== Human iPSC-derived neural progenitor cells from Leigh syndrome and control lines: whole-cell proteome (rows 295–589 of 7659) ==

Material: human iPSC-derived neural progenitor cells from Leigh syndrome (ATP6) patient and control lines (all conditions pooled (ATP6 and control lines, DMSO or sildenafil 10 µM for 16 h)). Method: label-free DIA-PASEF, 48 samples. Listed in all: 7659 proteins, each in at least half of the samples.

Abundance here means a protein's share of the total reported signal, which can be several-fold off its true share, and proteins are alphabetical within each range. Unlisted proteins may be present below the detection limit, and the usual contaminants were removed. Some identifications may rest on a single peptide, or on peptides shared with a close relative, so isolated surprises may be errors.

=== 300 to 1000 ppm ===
Symbol	Protein id	Protein name
ACADM	P11310	Medium-chain specific acyl-CoA dehydrogenase, mitochondrial
ACLY	P53396	ATP-citrate synthase
ACOT7	O00154	Cytosolic acyl coenzyme A thioester hydrolase
ACTL6A	O96019	Actin-like protein 6A
ACTN4	O43707	Alpha-actinin-4
ACTR1A	P61163	Alpha-centractin
ADH5	P11766	Alcohol dehydrogenase class-3
AIFM1	O95831	Apoptosis-inducing factor 1, mitochondrial
ALDH18A1	P54886	Delta-1-pyrroline-5-carboxylate synthase
ALDH7A1	P49419	Alpha-aminoadipic semialdehyde dehydrogenase
ANP32E	Q9BTT0	Acidic leucine-rich nuclear phosphoprotein 32 family member E
ANXA5	P08758	Annexin A5
API5	Q9BZZ5	Apoptosis inhibitor 5
ARL3	P36405	ADP-ribosylation factor-like protein 3
ASNS	P08243	Asparagine synthetase [glutamine-hydrolyzing]
ATIC	P31939	Bifunctional purine biosynthesis protein ATIC
ATP1A1	P05023	Sodium/potassium-transporting ATPase subunit alpha-1
ATP5F1C	P36542	ATP synthase F(1) complex subunit gamma, mitochondrial
ATP5ME	P56385	ATP synthase F(0) complex subunit e, mitochondrial
ATP5MF	P56134	ATP synthase F(0) complex subunit f, mitochondrial
ATP5MG	O75964	ATP synthase F(0) complex subunit g, mitochondrial
ATP5PD	O75947	ATP synthase peripheral stalk subunit d, mitochondrial
ATP6V1A	P38606	V-type proton ATPase catalytic subunit A
BAX	Q07812	Apoptosis regulator BAX
BCLAF1	Q9NYF8	Bcl-2-associated transcription factor 1
BSG	P35613	Basigin
BUB3	O43684	Mitotic checkpoint protein BUB3
CAND1	Q86VP6	Cullin-associated NEDD8-dissociated protein 1
CAPRIN1	Q14444	Caprin-1
CAPZB	P47756	F-actin-capping protein subunit beta
CARHSP1	Q9Y2V2	Calcium-regulated heat-stable protein 1
CBX1	P83916	Chromobox protein homolog 1
CBX5	P45973	Chromobox protein homolog 5
CCAR2	Q8N163	Cell cycle and apoptosis regulator protein 2
CCT2	P78371	T-complex protein 1 subunit beta
CCT7	Q99832	T-complex protein 1 subunit eta
CDC42	P60953	Cell division control protein 42 homolog
CDC5L	Q99459	Cell division cycle 5-like protein
CELF1	Q92879	CUGBP Elav-like family member 1
CHD4	Q14839	Chromodomain-helicase-DNA-binding protein 4
CKAP4	Q07065	Cytoskeleton-associated protein 4
CLIC1	O00299	Chloride intracellular channel protein 1
CLTA	P09496	Clathrin light chain A
CNDP2	Q96KP4	Cytosolic non-specific dipeptidase
CNN2	Q99439	Calponin-2
COX4I1	P13073	Cytochrome c oxidase subunit 4 isoform 1, mitochondrial
COX5B	P10606	Cytochrome c oxidase subunit 5B, mitochondrial
CPSF6	Q16630	Cleavage and polyadenylation specificity factor subunit 6
CRMP1	Q14194	Dihydropyrimidinase-related protein 1
CS	O75390	Citrate synthase, mitochondrial
CTNNA1	P35221	Catenin alpha-1
CTNND1	O60716	Catenin delta-1
CTSD	P07339	Cathepsin D
CYB5B	O43169	Cytochrome b5 type B
DDAH2	O95865	Putative hydrolase DDAH2
DDOST	P39656	Dolichyl-diphosphooligosaccharide--protein glycosyltransferase 48 kDa subunit
DDX1	Q92499	ATP-dependent RNA helicase DDX1
DDX21	Q9NR30	Nucleolar RNA helicase 2
DDX3X	O00571	ATP-dependent RNA helicase DDX3X
DDX5	P17844	Probable ATP-dependent RNA helicase DDX5
DEK	P35659	Protein DEK
DHX15	O43143	ATP-dependent RNA helicase DHX15
DNAJA1	P31689	DnaJ homolog subfamily A member 1
DPYSL3	Q14195	Dihydropyrimidinase-related protein 3
DPYSL5	Q9BPU6	Dihydropyrimidinase-related protein 5
DYNC1H1	Q14204	Cytoplasmic dynein 1 heavy chain 1
ECH1	Q13011	Delta(3,5)-Delta(2,4)-dienoyl-CoA isomerase, mitochondrial
ECHS1	P30084	Enoyl-CoA hydratase, mitochondrial
EEF1D	P29692	Elongation factor 1-delta
EFTUD2	Q15029	116 kDa U5 small nuclear ribonucleoprotein component
EIF3A	Q14152	Eukaryotic translation initiation factor 3 subunit A
EIF3G	O75821	Eukaryotic translation initiation factor 3 subunit G
EIF3I	Q13347	Eukaryotic translation initiation factor 3 subunit I
EIF4A3	P38919	Eukaryotic initiation factor 4A-III
EIF4H	Q15056	Eukaryotic translation initiation factor 4H
EIF5B	O60841	Eukaryotic translation initiation factor 5B
ELOB	Q15370	Elongin-B
ENY2	Q9NPA8	Transcription and mRNA export factor ENY2
EPB41	P11171	Protein 4.1
ERH	P84090	Enhancer of rudimentary homolog
ESD	P10768	S-formylglutathione hydrolase
ETFB	P38117	Electron transfer flavoprotein subunit beta
FABP5	Q01469	Fatty acid-binding protein 5
FDFT1	P37268	Squalene synthase
FKBP3	Q00688	Peptidyl-prolyl cis-trans isomerase FKBP3
FKBP4	Q02790	Peptidyl-prolyl cis-trans isomerase FKBP4
FUS	P35637	RNA-binding protein FUS
G3BP1	Q13283	Ras GTPase-activating protein-binding protein 1
GART	P22102	Trifunctional purine biosynthetic protein adenosine-3
GLRX3	O76003	Glutaredoxin-3
GLUD1	P00367	Glutamate dehydrogenase 1, mitochondrial
GPI	P06744	Glucose-6-phosphate isomerase
GTF2I	P78347	General transcription factor II-I
H1-0	P07305	Histone H1.0
H1-10	Q92522	Histone H1.10
H1-2	P16403	Histone H1.2
HADH	Q16836	Hydroxyacyl-coenzyme A dehydrogenase, mitochondrial
HADHA	P40939	Trifunctional enzyme subunit alpha, mitochondrial
HADHB	P55084	Trifunctional enzyme subunit beta, mitochondrial
HDLBP	Q00341	Vigilin
HINT1	P49773	Adenosine 5'-monophosphoramidase HINT1
HMGA1	P17096	High mobility group protein HMG-I/HMG-Y
HMGA2	P52926	High mobility group protein HMGI-C
HMGB1	P09429	High mobility group protein B1
HMGB3	O15347	High mobility group protein B3
HMGCS1	Q01581	Hydroxymethylglutaryl-CoA synthase, cytoplasmic
HNRNPUL1	Q9BUJ2	Heterogeneous nuclear ribonucleoprotein U-like protein 1
HTATSF1	O43719	17S U2 SnRNP complex component HTATSF1
IDH1	O75874	Isocitrate dehydrogenase [NADP] cytoplasmic
IMMT	Q16891	MICOS complex subunit MIC60
INA	Q16352	Alpha-internexin
IWS1	Q96ST2	Protein IWS1 homolog
JPT2	Q9H910	Jupiter microtubule associated homolog 2
KPNA2	P52292	Importin subunit alpha-1
LAMA1	P25391	Laminin subunit alpha-1
LAMC1	P11047	Laminin subunit gamma-1
LARS1	Q9P2J5	Leucine--tRNA ligase, cytoplasmic
LBR	Q14739	Delta(14)-sterol reductase LBR
LIN28A	Q9H9Z2	Protein lin-28 homolog A
LMNB2	Q03252	Lamin-B2
LSM4	Q9Y4Z0	U6 snRNA-associated Sm-like protein LSm4
MACROH2A2	Q9P0M6	Core histone macro-H2A.2
MANF	P55145	Mesencephalic astrocyte-derived neurotrophic factor
MAP4	P27816	Microtubule-associated protein 4
MAT2B	Q9NZL9	Methionine adenosyltransferase 2 subunit beta
MCM4	P33991	DNA replication licensing factor MCM4
MCM6	Q14566	DNA replication licensing factor MCM6
MCM7	P33993	DNA replication licensing factor MCM7
MED1	Q15648	Mediator of RNA polymerase II transcription subunit 1
MPHOSPH8	Q99549	M-phase phosphoprotein 8
MRTO4	Q9UKD2	mRNA turnover protein 4 homolog
MSN	P26038	Moesin
MTAP	Q13126	S-methyl-5'-thioadenosine phosphorylase
MTHFD1	P11586	C-1-tetrahydrofolate synthase, cytoplasmic
MYH10	P35580	Myosin-10
MYL6	P60660	Myosin light polypeptide 6
NAP1L4	Q99733	Nucleosome assembly protein 1-like 4
NARS1	O43776	Asparagine--tRNA ligase, cytoplasmic
NDUFA6	P56556	NADH dehydrogenase [ubiquinone] 1 alpha subcomplex subunit 6
NDUFAB1	O14561	Acyl carrier protein, mitochondrial
NIPSNAP1	Q9BPW8	Protein NipSnap homolog 1
NME1	P15531	Nucleoside diphosphate kinase A
NME2	P22392	Nucleoside diphosphate kinase B
NOLC1	Q14978	Nucleolar and coiled-body phosphoprotein 1
NOP56	O00567	Nucleolar protein 56
NPC2	P61916	NPC intracellular cholesterol transporter 2
NT5DC3	Q86UY8	5'-nucleotidase domain-containing protein 3
NUCB1	Q02818	Nucleobindin-1
NUCKS1	Q9H1E3	Nuclear ubiquitous casein and cyclin-dependent kinase substrate 1
NUP62	P37198	Nuclear pore glycoprotein p62
NUP93	Q8N1F7	Nuclear pore complex protein Nup93
NUTF2	P61970	Nuclear transport factor 2
OTUB1	Q96FW1	Ubiquitin thioesterase OTUB1
PABPC1	P11940	Polyadenylate-binding protein 1
PAFAH1B1	P43034	Platelet-activating factor acetylhydrolase IB subunit beta
PAFAH1B3	Q15102	Platelet-activating factor acetylhydrolase IB subunit alpha1
PAICS	P22234	Bifunctional phosphoribosylaminoimidazole carboxylase/phosphoribosylaminoimidazole succinocarboxamide synthetase
PDCD6IP	Q8WUM4	Programmed cell death 6-interacting protein
PDHB	P11177	Pyruvate dehydrogenase E1 component subunit beta, mitochondrial
PFAS	O15067	Phosphoribosylformylglycinamidine synthase
PHB2	Q99623	Prohibitin-2
PHF5A	Q7RTV0	PHD finger-like domain-containing protein 5A
PHF6	Q8IWS0	PHD finger protein 6
PHPT1	Q9NRX4	14 kDa phosphohistidine phosphatase
POLDIP3	Q9BY77	Polymerase delta-interacting protein 3
POR	P16435	NADPH--cytochrome P450 reductase
PPA1	Q15181	Inorganic pyrophosphatase
PPA2	Q9H2U2	Inorganic pyrophosphatase 2, mitochondrial
PPP1CC	P36873	Serine/threonine-protein phosphatase PP1-gamma catalytic subunit
PRDX3	P30048	Thioredoxin-dependent peroxide reductase, mitochondrial
PRPF40A	O75400	Pre-mRNA-processing factor 40 homolog A
PRPF8	Q6P2Q9	Pre-mRNA-processing-splicing factor 8
PSIP1	O75475	PC4 and SFRS1-interacting protein
PSMA1	P25786	Proteasome subunit alpha type-1
PSMA4	P25789	Proteasome subunit alpha type-4
PSMA5	P28066	Proteasome subunit alpha type-5
PSMA7	O14818	Proteasome subunit alpha type-7
PSMB1	P20618	Proteasome subunit beta type-1
PSMC2	P35998	26S proteasome regulatory subunit 7
PSMC3	P17980	26S proteasome regulatory subunit 6A
PSMC5	P62195	26S proteasome regulatory subunit 8
PSMC6	P62333	26S proteasome regulatory subunit 10B
PSMD11	O00231	26S proteasome non-ATPase regulatory subunit 11
PSMD2	Q13200	26S proteasome non-ATPase regulatory subunit 2
PSMD7	P51665	26S proteasome non-ATPase regulatory subunit 7
PTBP2	Q9UKA9	Polypyrimidine tract-binding protein 2
PTMA	P06454	Prothymosin alpha
PUF60	Q9UHX1	Poly(U)-binding-splicing factor PUF60
PYCR2	Q96C36	Pyrroline-5-carboxylate reductase 2
RAB10	P61026	Ras-related protein Rab-10
RAB21	Q9UL25	Ras-related protein Rab-21
RAB7A	P51149	Ras-related protein Rab-7a
RAD23B	P54727	UV excision repair protein RAD23 homolog B
RALY	Q9UKM9	RNA-binding protein Raly
RBM14	Q96PK6	RNA-binding protein 14
RBM8A	Q9Y5S9	RNA-binding protein 8A
RCC2	Q9P258	Protein RCC2
RCN2	Q14257	Reticulocalbin-2
RNPS1	Q15287	RNA-binding protein with serine-rich domain 1
RPA1	P27694	Replication protein A 70 kDa DNA-binding subunit
RPA2	P15927	Replication protein A 32 kDa subunit
RPL22	P35268	Large ribosomal subunit protein eL22
RPL23	P62829	Large ribosomal subunit protein uL14
RPL26	P61254	Large ribosomal subunit protein uL24
RPL38	P63173	Large ribosomal subunit protein eL38
RPL8	P62917	Large ribosomal subunit protein uL2
RPL9	P32969	Large ribosomal subunit protein uL6
RPN2	P04844	Dolichyl-diphosphooligosaccharide--protein glycosyltransferase subunit 2
RPRD1B	Q9NQG5	Regulation of nuclear pre-mRNA domain-containing protein 1B
RPS10	P46783	Small ribosomal subunit protein eS10
RPS15A	P62244	Small ribosomal subunit protein uS8
RPS17	P08708	Small ribosomal subunit protein eS17
RPS21	P63220	Small ribosomal subunit protein eS21
RPS24	P62847	Small ribosomal subunit protein eS24
RPS26	P62854	Small ribosomal subunit protein eS26
RPS27A	P62979	Ubiquitin-ribosomal protein eS31 fusion protein
RPS27L	Q71UM5	Ribosomal protein eS27-like
RRM1	P23921	Ribonucleoside-diphosphate reductase large subunit
RSL1D1	O76021	Ribosomal L1 domain-containing protein 1
RTN3	O95197	Reticulon-3
RTRAF	Q9Y224	RNA transcription, translation and transport factor protein
RUVBL2	Q9Y230	RuvB-like 2
SAE1	Q9UBE0	SUMO-activating enzyme subunit 1
SARS1	P49591	Serine--tRNA ligase, cytoplasmic
SCP2	P22307	Sterol carrier protein 2
SEPTIN11	Q9NVA2	Septin-11
SEPTIN7	Q16181	Septin-7
SEPTIN9	Q9UHD8	Septin-9
SERBP1	Q8NC51	SERPINE1 mRNA-binding protein 1
SF1	Q15637	Splicing factor 1
SF3A3	Q12874	Splicing factor 3A subunit 3
SF3B3	Q15393	Splicing factor 3B subunit 3
SF3B5	Q9BWJ5	Splicing factor 3B subunit 5
SGPL1	O95470	Sphingosine-1-phosphate lyase 1
SGTA	O43765	Small glutamine-rich tetratricopeptide repeat-containing protein alpha
SLC25A3	Q00325	Solute carrier family 25 member 3
SLC25A5	P05141	ADP/ATP translocase 2
SMARCA5	O60264	SWI/SNF-related matrix-associated actin-dependent regulator of chromatin subfamily A member 5
SMU1	Q2TAY7	WD40 repeat-containing protein SMU1
SND1	Q7KZF4	Staphylococcal nuclease domain-containing protein 1
SNRNP70	P08621	U1 small nuclear ribonucleoprotein 70 kDa
SNRPA	P09012	U1 small nuclear ribonucleoprotein A
SNRPA1	P09661	U2 small nuclear ribonucleoprotein A'
SNRPC	P09234	U1 small nuclear ribonucleoprotein C
SNRPD1	P62314	Small nuclear ribonucleoprotein Sm D1
SNRPE	P62304	Small nuclear ribonucleoprotein E
SOD2	P04179	Superoxide dismutase [Mn], mitochondrial
SOX3	P41225	Transcription factor SOX-3
SRM	P19623	Spermidine synthase
SRRM2	Q9UQ35	Serine/arginine repetitive matrix protein 2
SRRT	Q9BXP5	Serrate RNA effector molecule homolog
SRSF3	P84103	Serine/arginine-rich splicing factor 3
SRSF4	Q08170	Serine/arginine-rich splicing factor 4
SRSF9	Q13242	Serine/arginine-rich splicing factor 9
SSBP1	Q04837	Single-stranded DNA-binding protein, mitochondrial
SSRP1	Q08945	FACT complex subunit SSRP1
STOML2	Q9UJZ1	Stomatin-like protein 2, mitochondrial
STRBP	Q96SI9	Spermatid perinuclear RNA-binding protein
SUCLG1	P53597	Succinate--CoA ligase [ADP/GDP-forming] subunit alpha, mitochondrial
SUPT16H	Q9Y5B9	FACT complex subunit SPT16
TAGLN3	Q9UI15	Transgelin-3
TARDBP	Q13148	TAR DNA-binding protein 43
TBCA	O75347	Tubulin-specific chaperone A
TBCB	Q99426	Tubulin-folding cofactor B
TCP1	P17987	T-complex protein 1 subunit alpha
TECR	Q9NZ01	Very-long-chain enoyl-CoA reductase
TFAM	Q00059	Transcription factor A, mitochondrial
TIMM44	O43615	Mitochondrial import inner membrane translocase subunit TIM44
TMA7	Q9Y2S6	Translation machinery-associated protein 7
TMED10	P49755	Transmembrane emp24 domain-containing protein 10
TMX1	Q9H3N1	Thioredoxin-related transmembrane protein 1
TP53BP1	Q12888	TP53-binding protein 1
TPM3	P06753	Tropomyosin alpha-3 chain
TPM4	P67936	Tropomyosin alpha-4 chain
TPR	P12270	Nucleoprotein TPR
TUBB2A	Q13885	Tubulin beta-2A chain
TUFM	P49411	Elongation factor Tu, mitochondrial
TXNDC17	Q9BRA2	Thioredoxin domain-containing protein 17
TXNDC5	Q8NBS9	Thioredoxin domain-containing protein 5
UBA1	P22314	Ubiquitin-like modifier-activating enzyme 1
UBA2	Q9UBT2	SUMO-activating enzyme subunit 2
UBE2I	P63279	SUMO-conjugating enzyme UBC9
UBE2V2	Q15819	Ubiquitin-conjugating enzyme E2 variant 2
UFM1	P61960	Ubiquitin-fold modifier 1
UGGT1	Q9NYU2	UDP-glucose:glycoprotein glucosyltransferase 1
UQCRB	P14927	Cytochrome b-c1 complex subunit 7
UQCRC1	P31930	Cytochrome b-c1 complex subunit 1, mitochondrial
VAPA	Q9P0L0	Vesicle-associated membrane protein-associated protein A
VAPB	O95292	Vesicle-associated membrane protein-associated protein B/C
VARS1	P26640	Valine--tRNA ligase
VCL	P18206	Vinculin
VRK1	Q99986	Serine/threonine-protein kinase VRK1
WDR1	O75083	WD repeat-containing protein 1
YARS1	P54577	Tyrosine--tRNA ligase, cytoplasmic
YWHAG	P61981	14-3-3 protein gamma